# Homo sapiens ACP2 Lysosomal acid phosphatase [P11117] (entries 1 to 248 of 745)

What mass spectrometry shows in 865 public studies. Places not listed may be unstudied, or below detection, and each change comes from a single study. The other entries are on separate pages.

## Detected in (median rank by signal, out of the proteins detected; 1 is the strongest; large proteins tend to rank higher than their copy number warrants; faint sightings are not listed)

* urine	#130 of 990 (12 studies, middle half 99 to 180)
* iPSC-derived microglia	#360 of 4800 (4 studies, 170 to 1800)
* cultured adipocytes	#460 of 6000 (1 study)
* differentiated neurons	#420 of 3200 (1 study)
* induced hepatocytes	#670 of 5900 (1 study)
* iPSC-derived dopaminergic neurons	#860 of 8800 (1 study)
* aortic smooth muscle cells	#670 of 5300 (1 study)
* iPSC-derived macrophages	#620 of 4500 (4 studies, 330 to 820)
* stem cell-derived islets	#640 of 4700 (1 study)
* valve interstitial cells	#850 of 7600 (1 study)
* macrophages	#590 of 3600 (2 studies, 340 to 840)
* microglia	#850 of 7200 (1 study)
* retinal pigment epithelium	#850 of 7100 (1 study)
* iPSC-derived midbrain dopaminergic neurons	#920 of 6800 (2 studies, 770 to 1100)
* jejunal enterocytes	#900 of 6200 (1 study)
* hepatocyte-like cells	#660 of 3300 (1 study)
* jejunal mucosa	#960 of 6400 (1 study)
* ReN-derived astrocytes	#580 of 2300 (1 study)
* iPSC-derived retinal pigment epithelium	#1100 of 7600 (1 study)
* medulloblastoma tumor	#1200 of 8300 (1 study)
* monocyte-derived macrophages	#810 of 3900 (10 studies, middle half 690 to 990)
* iPSC-derived astrocytes	#1100 of 6800 (4 studies, 530 to 1500)
* bronchoalveolar lavage fluid	#780 of 3200 (2 studies, 300 to 1300)
* feces	#350 of 610 (1 study)
* choroid plexus organoids	#1200 of 6300 (1 study)
* glioma stem cells	#1200 of 7000 (3 studies, 1100 to 5700)
* skin tumor	#1200 of 6500 (1 study)
* iPSC-derived astrocytes (Homo sapiens with JC polyomavirus)	#1300 of 7600 (1 study)
* adrenal gland	#1200 of 6300 (3 studies, 860 to 2000)
* pancreatic β-like cell spheroids	#760 of 2400 (1 study)
* aqueous humor	#610 of 1500 (2 studies, 400 to 820)
* endothelial colony forming cells	#1500 of 8300 (1 study)
* lens capsule	#430 of 700 (2 studies, 290 to 580)
* induced neurons	#1300 of 6400 (5 studies, 990 to 1400)
* LGG275 astrocytoma cells	#1200 of 5300 (1 study)
* exocrine pancreas	#1300 of 5800 (2 studies, 930 to 1600)
* pleura	#1200 of 5500 (1 study)
* tumor-associated macrophages	#1100 of 4700 (2 studies, 950 to 1300)
* iris	#880 of 2800 (1 study)
* CaOV3 cells	#1200 of 5000 (1 study)
* NCI-H660 cells	#1700 of 9500 (1 study)
* 3D bone model	#1000 of 3300 (1 study)
* adipocytes	#1100 of 3700 (2 studies)
* TT cells	#1600 of 8100 (1 study)
* gastric tumor tissue	#690 of 1500 (1 study)
* primary hepatocytes	#1300 of 4900 (3 studies, 680 to 1300)
* iPSC-derived neural cells	#1600 of 8300 (1 study)
* cerebral organoids	#1400 of 5700 (8 studies, middle half 1100 to 2000)
* cardiac endothelial cells	#1700 of 8400 (1 study)
* hESC-derived organoids	#1500 of 7200 (1 study)
* kidney endothelial cells	#1700 of 8500 (1 study)
* dentate gyrus	#1300 of 4900 (1 study)
* proximal tubular epithelial cells	#1500 of 6400 (1 study)
* blood outgrowth endothelial cells	#1700 of 8300 (1 study)
* bone marrow mesenchymal stromal cells	#1300 of 4800 (2 studies)
* hepatic progenitor cells	#1100 of 3400 (1 study)
* occipital artery	#1200 of 4200 (1 study)
* cardiac fibroblasts	#1100 of 3200 (2 studies, 750 to 1400)
* lung endothelial cells	#1800 of 8500 (1 study)
* iPSC-derived endothelial cells	#1600 of 6700 (1 study)
* bone marrow stromal cells	#1000 of 2800 (2 studies)
* carotid atherosclerotic plaque	#1300 of 4400 (1 study)
* brainstem organoids	#1100 of 3000 (1 study)
* melanoma	#1700 of 7300 (3 studies, 1500 to 2300)
* IMR-90 cells	#1700 of 7500 (1 study)
* pancreatic stroma	#1500 of 5300 (1 study)
* jejunal enteroids	#1600 of 6700 (1 study)
* CHLA-266 cells	#1100 of 2700 (1 study)
* iPSC-derived neurons	#1700 of 6900 (5 studies, 850 to 2800)
* placenta barrier model	#1700 of 7000 (1 study)
* subcutaneous adipose tissue	#1400 of 4800 (2 studies, 360 to 2500)
* liver endothelial cells	#1900 of 8400 (1 study)
* astrocytes (Homo sapiens with Human immunodeficiency virus 1 with Severe acute respiratory syndrome coronavirus 2)	#1500 of 5600 (1 study)
* limbal epithelial stem cells	#1300 of 4100 (1 study)
* bile duct	#1400 of 4600 (1 study)
* pericytes (Homo sapiens with Severe acute respiratory syndrome coronavirus 2)	#1700 of 6500 (1 study)
* double-positive cells	#1600 of 5800 (1 study)
* neurons	#1600 of 5800 (1 study)
* astrocytes (Homo sapiens with Severe acute respiratory syndrome coronavirus 2)	#1600 of 5600 (1 study)
* platelets	#1300 of 3500 (3 studies, 840 to 2000)
* kidney tubular epithelial cells	#2000 of 9200 (1 study)
* temporal artery	#1400 of 4200 (1 study)
* nasal epithelium ALI culture (Homo sapiens with Severe acute respiratory syndrome coronavirus 2)	#1400 of 4300 (1 study)
* pancreatic duct-like organoids	#1500 of 5200 (2 studies, 1300 to 1800)
* umbilical vein endothelial cells	#1600 of 5900 (3 studies, 1100 to 2300)
* cardiac microtissue	#1200 of 3300 (1 study)
* hepatic stellate cells	#1700 of 6400 (1 study)
* neural stem cells	#2000 of 8400 (2 studies, 1200 to 2700)
* iPSC-derived cortical neurons	#1600 of 5500 (2 studies)
* astrocytes	#1400 of 4000 (3 studies, 1300 to 1400)
* LP-1 cells	#2000 of 8100 (1 study)
* nasal epithelium ALI culture	#1400 of 4300 (1 study)
* synovial fibroblasts	#1700 of 6000 (1 study)
* iPSC-derived cardiac cells	#1800 of 6800 (1 study)
* RERF-LC-KJ cells	#1300 of 3300 (1 study)
* brain endothelial cells	#2000 of 8500 (1 study)
* brain organoids (Homo sapiens with Oropouche virus)	#1600 of 5200 (1 study)
* pancreatic neuroendocrine neoplasm	#1900 of 7000 (1 study)
* kidney	#1400 of 3900 (5 studies, 1100 to 1600)
* LM3 cells	#1600 of 5300 (1 study)
* cortical neurons	#1000 of 2200 (1 study)
* pericytes (Homo sapiens with Human immunodeficiency virus 1 with Severe acute respiratory syndrome coronavirus 2)	#1800 of 6500 (1 study)
* hepatocytes	#1300 of 3500 (7 studies, 1200 to 1600)
* brain microvascular endothelial cells	#1600 of 4900 (5 studies, 1500 to 3500)
* N/TERT-1 keratinocytes	#1900 of 6900 (1 study)
* Huh7 cells (Homo sapiens with MERS coronavirus)	#1900 of 6900 (1 study)
* HEK293A cells	#1500 of 4400 (1 study)
* iPSC-derived podocytes	#1400 of 3400 (1 study)
* pancreatic tumor	#2100 of 8200 (2 studies, 1400 to 2800)
* articular chondrocytes	#2000 of 7200 (1 study)
* pericytes	#1900 of 6500 (1 study)
* pancreatic islets	#1600 of 4700 (3 studies, 1200 to 3000)
* glioblastoma cells	#2000 of 6800 (4 studies, 1500 to 3300)
* melanoma tumor	#1300 of 2700 (1 study)
* neutrophils	#1500 of 3800 (2 studies, 680 to 2300)
* myospheres	#1200 of 2500 (1 study)
* liver	#1700 of 4800 (17 studies, middle half 1500 to 2300)
* medulloblastoma	#2200 of 7700 (2 studies, 1100 to 3200)
* OV231 cells	#2100 of 7200 (1 study)
* liver sinusoidal endothelial cells	#2100 of 6800 (1 study)
* dermal fibroblasts	#1900 of 5700 (9 studies, middle half 1100 to 2800)
* diffuse intrinsic pontine glioma cells	#1400 of 3300 (1 study)
* aortic endothelial cells	#2000 of 6100 (2 studies, 1900 to 2100)
* thoracic aorta	#2100 of 6800 (1 study)
* AsPC-1 cells	#2100 of 6700 (1 study)
* HEK293 Flp-In cells	#2300 of 8400 (1 study)
* liver microtissues	#920 of 1300 (1 study)
* glioblastoma stem cells	#1300 of 2500 (1 study)
* lentoid bodies	#2400 of 8700 (1 study)
* liver metastasis	#2100 of 7000 (1 study)
* neuroepithelial stem cells	#1400 of 3200 (1 study)
* sonicate fluid	#1300 of 2700 (1 study)
* circulating osteoprogenitor cells	#1400 of 2900 (1 study)
* lung adenocarcinoma cells	#2200 of 7100 (2 studies, 740 to 3600)
* patient-derived tumoroids	#2100 of 6600 (1 study)
* exocrine pancreas parenchyma	#1300 of 2500 (1 study)
* spleen	#1500 of 3200 (1 study)
* head and neck squamous cell carcinoma tumor	#2500 of 9200 (1 study)
* SK-BR-3 cells	#2000 of 5700 (2 studies, 1600 to 2300)
* HUVEC	#2300 of 7500 (4 studies, 1800 to 2900)
* pancreas	#1600 of 3600 (6 studies, 130 to 3200)
* brown adipocytes	#1500 of 3100 (1 study)
* coronary artery smooth muscle cells	#1600 of 3600 (2 studies, 1400 to 1700)
* cardiac organoids	#1900 of 5200 (2 studies, 1600 to 2300)
* internal thoracic artery endothelial cells	#1500 of 3000 (1 study)
* THP-1 macrophages	#2000 of 5500 (5 studies, 980 to 3400)
* rectal cancer	#1700 of 4000 (1 study)
* cholangiocytes	#2300 of 7500 (1 study)
* BT12 cells	#1300 of 2400 (1 study)
* fibroblasts	#2200 of 6800 (5 studies, 2100 to 4400)
* vertebra bone marrow	#2000 of 5400 (1 study)
* U-87 MG cells	#2400 of 7900 (2 studies, 1800 to 3000)
* meibomian gland carcinoma cells	#1700 of 3800 (1 study)
* breast	#2300 of 7300 (1 study)
* iPSC-derived cardioids	#1800 of 4600 (1 study)
* VL-17A cells	#2100 of 6100 (1 study)
* HFF-1 cells (Homo sapiens with Human betaherpesvirus 5)	#2000 of 5100 (1 study)
* bone marrow plasma cells	#1900 of 4900 (2 studies, 1400 to 2500)
* Huh7 cells	#2400 of 7400 (9 studies, middle half 1900 to 2700)
* DKFZ-BT66 cells	#2100 of 5700 (1 study)
* BE(2)-C cells	#2400 of 7400 (1 study)
* skull	#1800 of 4200 (2 studies, 320 to 3300)
* cerebral cortex	#2200 of 6100 (2 studies, 2000 to 2300)
* placenta	#1400 of 2500 (1 study)
* iPSC-derived cardiomyocytes	#2200 of 6000 (7 studies, 990 to 3200)
* cortical organoids	#2000 of 4900 (4 studies, 830 to 2100)
* pelvis	#2100 of 5400 (1 study)
* SU.86.86 cells	#2500 of 7900 (1 study)
* SaOS-2 cells	#2400 of 7000 (1 study)
* Flp-In T-REx 293 cells	#2600 of 8300 (1 study)
* oral squamous cell carcinoma	#1900 of 4600 (1 study)
* colorectal tumor	#2600 of 8000 (2 studies, 2000 to 3100)
* HSMM-C3 cells	#1800 of 4100 (1 study)
* lung alveoli	#1200 of 1700 (1 study)
* iPSC-derived midbrain progenitor cells	#2300 of 6700 (1 study)
* brain	#2200 of 5700 (2 studies, 1600 to 2700)
* skin fibroblasts	#1900 of 4400 (7 studies, 490 to 3900)
* hTERT RPE-1 cells	#2400 of 7100 (3 studies, 1500 to 3000)
* MNT-1 cells	#2200 of 5800 (2 studies, 2000 to 2400)
* Burkitt lymphoma tumor	#2000 of 4900 (1 study)
* stem cell-derived cerebral organoids	#2200 of 5600 (1 study)
* PEO1 cells	#2300 of 6300 (1 study)
* NCI-H929 cells	#2700 of 8500 (1 study)
* fibroblasts (Homo sapiens with Human betaherpesvirus 5)	#2400 of 6900 (1 study)
* Ewing sarcoma cells	#2500 of 7300 (1 study)
* skeletal muscle	#2100 of 5100 (1 study)
* H460 cells	#2400 of 6500 (1 study)
* liver spheroids	#2300 of 5900 (1 study)
* ARPE-19 cells	#2400 of 6600 (2 studies, 2000 to 2800)
* ovarian tumor	#2500 of 7300 (3 studies, 2400 to 2600)
* LNCaP cells	#2300 of 6100 (6 studies, 1200 to 2600)
* mesenchymal stem cells	#2000 of 4800 (4 studies, 860 to 4200)
* myocardium	#2300 of 6000 (1 study)
* midbrain organoids	#2000 of 4400 (2 studies, 1300 to 2600)
* esophagus	#1800 of 3800 (2 studies, 1300 to 2400)
* HepaRG cells	#1300 of 1800 (1 study)
* low-grade serous ovarian carcinoma cell lines	#2200 of 5500 (1 study)
* HFF-1 cells	#2500 of 7200 (2 studies, 2400 to 2700)
* KURAMOCHI cells	#2100 of 5100 (1 study)
* colorectal adenoma	#2400 of 6300 (2 studies, 2100 to 2700)
* Huh-7 Lunet cells	#1600 of 2700 (1 study)
* SF188 cells	#1600 of 2800 (1 study)
* neural progenitor cells	#2600 of 7300 (3 studies, 1500 to 3800)
* neural stem cell spheroids	#1600 of 2600 (1 study)
* granulosa cells	#2100 of 4600 (3 studies, 1800 to 2100)
* kidney cortex	#2400 of 6200 (1 study)
* lung	#2300 of 5800 (5 studies, 1600 to 3300)
* hTERT-BJ-5ta fibroblasts	#1500 of 2300 (1 study)
* kidney organoids	#1900 of 3800 (2 studies, 1700 to 2100)
* hepatocyte spheroids	#1700 of 3200 (3 studies, 1500 to 1800)
* skin-derived mast cells	#2000 of 4100 (1 study)
* RH36 cells	#2000 of 4300 (1 study)
* myoblasts	#1800 of 3400 (1 study)
* Mast97 cells	#2900 of 8700 (1 study)
* OVCAR-8 cells	#2500 of 6600 (1 study)
* skull bone marrow	#2100 of 4300 (1 study)
* telencephalic organoids	#2400 of 5900 (1 study)
* intestinal organoid monolayers (Homo sapiens with microbial community)	#2500 of 6300 (1 study)
* metastatic pancreatic ductal adenocarcinoma tumor	#2600 of 7000 (1 study)
* myoblasts (Homo sapiens with Zika virus)	#1800 of 3300 (1 study)
* pelvis bone marrow	#2300 of 5500 (1 study)
* NCH82 cells	#1600 of 2600 (1 study)
* A2780 cells	#2700 of 7300 (3 studies, 2400 to 3500)
* tear fluid	#1500 of 2400 (2 studies, 1000 to 2100)
* A673 cells	#2400 of 5900 (2 studies, 1900 to 2900)
* KM12C cells	#2600 of 6800 (1 study)
* perirhinal cortex	#2200 of 4900 (1 study)
* intestine	#1500 of 2200 (1 study)
* 1321N1 cells	#3300 of 11000 (1 study)
* OVCAR-3 cells	#3000 of 8700 (2 studies, 2700 to 3200)
* D283 Med cells	#3100 of 9600 (1 study)
* kidney tubules	#2200 of 5000 (1 study)
* A549-hACE2 cells	#2600 of 6700 (1 study)
* Caco-2 cells	#2500 of 6300 (2 studies, 2500 to 2600)
* myotubes	#1600 of 2500 (1 study)
* QBI-293 cells	#2700 of 7000 (1 study)
* mobilized peripheral blood CD34+ cells	#2900 of 8300 (1 study)
* AMO-1 cells	#2300 of 5300 (1 study)
* Huh7 cells (Homo sapiens with SARS coronavirus)	#2600 of 6500 (1 study)
* skin	#2300 of 5000 (4 studies, 570 to 3600)
* cancer-associated fibroblasts	#2600 of 6700 (2 studies, 1600 to 3700)
* pancreatic cancer cells	#2500 of 5900 (2 studies, 1600 to 3300)
* MDA-MB-415 cells	#2100 of 4000 (1 study)
* monocyte-derived mature dendritic cells (Homo sapiens with Human alphaherpesvirus 2)	#2000 of 3900 (1 study)
* cortical plate	#1700 of 2600 (1 study)
* AML cells	#2600 of 6300 (2 studies, 1800 to 3400)
* SK-N-BE(2) cells	#2600 of 6600 (2 studies, 1900 to 3400)
* anterior lens capsule	#2400 of 5500 (1 study)